## LACS1 – Long chain acyl-CoA synthetase 1 in Arabidopsis thaliana

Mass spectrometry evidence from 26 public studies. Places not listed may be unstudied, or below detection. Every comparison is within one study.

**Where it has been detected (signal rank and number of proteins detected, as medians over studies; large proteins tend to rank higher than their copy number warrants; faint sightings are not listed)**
- leaf trichomes [no. 480 of 940 (1 study)]
- rosette [no. 1600 of 4600 (2 studies, 1100 to 2200)]
- embryo [no. 1200 of 1900 (1 study)]
- seedling [no. 2000 of 4700 (9 studies, middle half 1800 to 2700)]
- leaf epidermis [no. 1900 of 3700 (1 study)]
- shoot [no. 2200 of 4400 (5 studies, 1200 to 2600)]
- whole plant [no. 2600 of 5600 (4 studies, 2000 to 3300)]
- seed [no. 4300 of 7800 (1 study)]

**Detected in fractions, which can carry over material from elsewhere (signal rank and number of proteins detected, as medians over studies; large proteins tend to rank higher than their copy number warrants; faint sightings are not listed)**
- inflorescence, nuclei-enriched extract [no. 370 of 3200 (1 study)]

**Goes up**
- YFP-AFP2 overexpression vs dwa1 dwa2 double mutant, both in dwa1 dwa2 background, in dry seeds of Arabidopsis thaliana: quantified only in YFP-AFP2 dwa1 dwa2 (n=3)
- imbibed (48 h) vs freshly harvested seeds, polysomal fraction, in seeds of Arabidopsis thaliana accession Col-0: 7.7-fold (n=3)

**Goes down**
- Cvi-0 vs Col-0, imbibed seeds, polysomal fraction, in seeds of Arabidopsis thaliana accession Cvi-0 vs seeds of Arabidopsis thaliana accession Col-0: 7.4-fold (n=3)
- var1-1 mutant vs wild type, under cold stress at 12 °C, in whole Arabidopsis thaliana plants: 3.2-fold (n=3)
- carbon starvation vs control with carbon, in Arabidopsis thaliana Col-0 plants: 3.4-fold (n=4)
- nitrogen starvation vs control with nitrogen, in atg5 knockout, in Arabidopsis thaliana plants: 1.6-fold (n=4)
- carbon starvation vs control with carbon, in atg7 knockout, in Arabidopsis thaliana plants: 4.4-fold (n=4)
- nitrogen starvation vs control with nitrogen, in atg7 knockout, in Arabidopsis thaliana plants: 1.8-fold (n=4)

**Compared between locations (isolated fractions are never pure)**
- purified trichomes vs trichome-depleted leaf, in Arabidopsis thaliana: quantified only in Purified trichomes (n=4)